# Canis lupus ANP32A – Acidic leucine-rich nuclear phosphoprotein 32 family member A

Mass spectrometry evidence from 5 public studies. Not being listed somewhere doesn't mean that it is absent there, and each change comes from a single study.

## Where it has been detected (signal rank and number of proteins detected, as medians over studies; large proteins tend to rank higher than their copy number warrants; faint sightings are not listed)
* endothelial colony-forming cells | rank 470 of 7200 (1 study)
* MDCK cells | rank 250 of 740 (1 study)
* MDCK cells (Canis lupus familiaris with Influenza A virus) | rank 470 of 1300 (1 study)
* SI-6 cells (Canis lupus familiaris with Influenza A virus) | rank 480 of 1300 (1 study)
* mammary tumor | rank 850 of 2000 (1 study)

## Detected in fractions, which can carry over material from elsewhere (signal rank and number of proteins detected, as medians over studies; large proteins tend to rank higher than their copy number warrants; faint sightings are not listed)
* distal colon, mucus | rank 940 of 3600 (1 study)